== Lipids in stool of newborn infants in Dhaka, Bangladesh (C8 reversed-phase LC-MS) ==

Stool was collected within the first days of life from infants in a community cohort in peri-urban Dhaka; stool passed this early is largely meconium that accumulated in the fetal gut. Lipids were extracted with isopropanol and measured by C8 reversed-phase LC-MS in positive ion mode, covering phospholipids, sphingolipids, cholesterol esters and glycerolipids.

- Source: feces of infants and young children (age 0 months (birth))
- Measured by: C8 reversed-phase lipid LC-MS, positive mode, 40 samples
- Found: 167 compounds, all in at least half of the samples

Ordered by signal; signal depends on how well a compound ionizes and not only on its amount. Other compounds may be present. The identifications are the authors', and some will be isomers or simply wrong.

- PC 32:0
- LPC 16:0
- Cer 18:1;O2/16:0
- Cer 18:1;O2/24:0
- Cer 18:1;O2/24:1
- CE 18:1
- Cer 18:1;O2/22:0
- SM 18:1;O2/16:0
- Cholesterol
- CE 18:2
- SM 18:1;O2/24:0
- TG 52:4
- PC 30:0
- CE 20:4
- PC 34:1
- CE 20:3
- CE 16:0
- LPC 18:0
- PC 34:0
- SM 18:1;O2/22:0
- SM 18:1;O2/24:1
- CE 22:6
- CE 18:0
- CE 16:1
- MG 18:0
- TG 52:2
- DG 32:0
- SM 18:1;O2/20:0
- TG 52:3
- SM 18:1;O2/18:0
- TG 52:1
- TG 50:2
- TG 50:1
- DG 34:0
- TG 54:4
- PC 34:2
- Sphingosine
- TG 54:3
- CE 14:0
- TG 54:5
- DG 34:1
- TG 54:6
- TG 54:2
- TG 48:1
- TG 48:0
- N-Oleoyl ethanolamine
- TG 48:2
- DG 36:0
- PE 36:0
- PE 34:0
- LPC 18:1
- PC 36:1
- CE 18:3
- DG 30:0
- TG 46:1
- TG 54:1
- TG 56:7
- TG 50:0
- DG 34:2
- TG 56:6
- DG 36:2
- SM 18:1;O2/22:1
- TG 56:4
- DG 32:1
- TG 58:7
- CE 22:5
- TG 46:0
- TG 52:0
- TG 56:8
- TG 50:3
- PC P-38:3 or PC O-38:4
- PC O-36:5 or PC P-36:4
- PC 32:1
- CE 20:5
- TG 58:8
- PC P-38:5 or PC O-38:6
- DG 36:4
- N-Palmitoyl ethanolamine
- LPC 14:0
- TG 58:10
- Coenzyme Q10
- PC 36:2
- PC P-36:3 or PC O-36:4
- DG 36:1
- TG 58:9
- TG 56:3
- TG 52:5
- TG 46:2
- TG 56:1
- TG 44:0
- DG 36:3
- TG 56:2
- TG 51:2
- TG 44:1
- CE 22:4
- TG 49:1
- PC 36:3
- LPC 16:1
- DG 38:4
- PC 36:4
- TG 48:3
- SM 18:1;O2/14:0
- TG 47:1
- TG 53:2
- LPE 16:0
- TG 49:2
- TG 47:0
- TG 50:4
- LPE 18:0
- LPC O-16:1
- DG 38:5
- TG 45:0
- PC P-36:0 or PC O-36:1
- TG 47:2
- TG 52:7
- PC 36:0
- PC P-36:1 or PC O-36:2
- LPC 20:3
- PC 38:3
- TG 42:0
- DG 32:2
- TG 44:2
- TG 49:0
- TG 51:0
- SM 18:1;O2/16:1
- LPE 18:1
- DG 34:3
- TG 45:1
- PC 38:4
- PC 38:2
- LPC 24:0
- TG 51:3
- TG 45:2
- LPC 18:2
- TG 58:6
- 7-Dehydrodesmosterol
- MG 16:1
- TG 55:2
- TG 51:1
- TG 49:3
- TG 56:9
- TG 53:3
- LPC O-18:1 or LPC P-18:0
- PC 38:6
- PC 34:3
- TG 50:6
- PC P-34:1 or PC O-34:2
- TG 43:0
- LPC 20:0
- TG 55:3
- LPE 22:0
- LPC 20:1
- TG 48:4
- TG 50:5
- LPC 20:5
- TG 54:8
- PE 38:2
- Campesterol
- TG 52:6
- LPC 20:2
- N-Linoleoyl ethanolamine
- TG 46:3
- TG 54:7
- Coenzyme Q9
- LPE 20:1
- MG 22:1
- Sitosterol

PC 32:0, the main phospholipid of lung surfactant, ranks high, together with ceramides, sphingomyelins with long acyl chains, and cholesterol esters. Triacylglycerols are numerous but individually rank lower.